## Arabidopsis thaliana IQD31, Protein IQ-DOMAIN 31

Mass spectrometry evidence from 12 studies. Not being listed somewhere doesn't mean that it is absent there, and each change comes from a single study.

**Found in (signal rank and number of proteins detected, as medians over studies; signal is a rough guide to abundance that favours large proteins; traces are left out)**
- whole plant; rank 3100 of 10000 (1 study)
- seedling; rank 2400 of 4900 (5 studies, 1900 to 3000)

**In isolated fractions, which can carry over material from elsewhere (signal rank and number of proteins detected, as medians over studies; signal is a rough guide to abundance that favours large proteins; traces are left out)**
- inflorescence, nuclei-enriched extract; rank 910 of 3200 (1 study)

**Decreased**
- Cvi-0 vs Col-0, imbibed seeds, monosomal fraction, in seeds of Arabidopsis thaliana accession Cvi-0 vs seeds of Arabidopsis thaliana accession Col-0: 5.7-fold (n=3)
- Cvi-0 vs Col-0, imbibed seeds, polysomal fraction, in seeds of Arabidopsis thaliana accession Cvi-0 vs seeds of Arabidopsis thaliana accession Col-0: 4.1-fold (n=3)
- 24 h white light vs 0 h (etiolated), in whole seedlings of Arabidopsis thaliana Col-0 grown 3 days in the dark: 1.9-fold (n=3)
- 48 h white light vs 0 h (etiolated), in whole seedlings of Arabidopsis thaliana Col-0 grown 3 days in the dark: 2.9-fold (n=3)
- 72 h white light vs 0 h (etiolated), in whole seedlings of Arabidopsis thaliana Col-0 grown 3 days in the dark: 2.3-fold (n=3)
- 96 h white light vs 0 h (etiolated), in whole seedlings of Arabidopsis thaliana Col-0 grown 3 days in the dark: 2.1-fold (n=3)
- 150 mM NaCl for 2 days vs untreated, in Col-0, in seedlings of Arabidopsis thaliana Col-0: quantified only in Col-0 control (n=3)
- nitrogen starvation vs control with nitrogen, in atg5 knockout, in Arabidopsis thaliana plants: 3-fold (n=4)
- nitrogen starvation vs control with nitrogen, in atg7 knockout, in Arabidopsis thaliana plants: 2.5-fold (n=4)
- nitrogen starvation vs control with nitrogen, in atg8 nine-gene mutant, in Arabidopsis thaliana plants: 2.3-fold (n=4)

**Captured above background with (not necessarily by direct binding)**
- TML-AP-2μ-linker-GFP pull-down vs Col-0 control pull-down, in anti-GFP pull-downs from 5-day-old Arabidopsis thaliana seedlings: 2.7-fold (n=3)
- TurboID-YFP-LTI6b pull-down vs untagged rhm1-1 background, in streptavidin pull-downs from biotin-treated rhm1-1 mutant seedlings expressing TurboID-YFP-LTI6b vs streptavidin pull-downs from biotin-treated rhm1-1 mutant seedlings without TurboID construct: 4.3-fold (n=3)

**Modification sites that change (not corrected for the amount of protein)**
- K444 ubiquitination (K-ε-GG) (Q8L4D8): dexamethasone (10 µM, 6 h, VND7 induction) vs mock, in VND7-VP16-GR line, in 10-day-old Arabidopsis thaliana seedlings: 2.7-fold higher (n=4)
- K449 ubiquitination (K-ε-GG) (Q8L4D8): dexamethasone (10 µM, 6 h, VND7 induction) vs mock, in VND7-VP16-GR line, in 10-day-old Arabidopsis thaliana seedlings: 4.1-fold higher (n=4)